# Eukaryotic translation initiation factor 5A-2 (EIF5A2), Gallus gallus [Q07460]

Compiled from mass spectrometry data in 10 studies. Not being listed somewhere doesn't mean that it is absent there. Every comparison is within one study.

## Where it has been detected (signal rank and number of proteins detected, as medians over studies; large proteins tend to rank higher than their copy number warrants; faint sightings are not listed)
- midbrain	rank 180 of 5800 (1 study)
- DF-1 cells (Gallus gallus with Infectious bursal disease virus)	rank 240 of 2900 (1 study)
- embryonic fibroblasts	rank 220 of 2300 (1 study)
- bursa of Fabricius (Gallus gallus with Reticuloendotheliosis virus)	rank 500 of 5600 (1 study)
- DT40 cells	rank 490 of 5100 (2 studies, 360 to 620)
- DF-1 cells	rank 410 of 2800 (1 study)
- upper beak epithelium	rank 390 of 1500 (1 study)
- egg tooth	rank 390 of 1400 (1 study)
- liver	rank 630 of 3300 (2 studies, 500 to 760)
- brain	rank 1900 of 6300 (1 study)

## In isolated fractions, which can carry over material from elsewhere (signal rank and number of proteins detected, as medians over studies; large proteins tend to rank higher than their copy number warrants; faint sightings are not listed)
- DT40 cells, chromatin	rank 1400 of 5700 (1 study)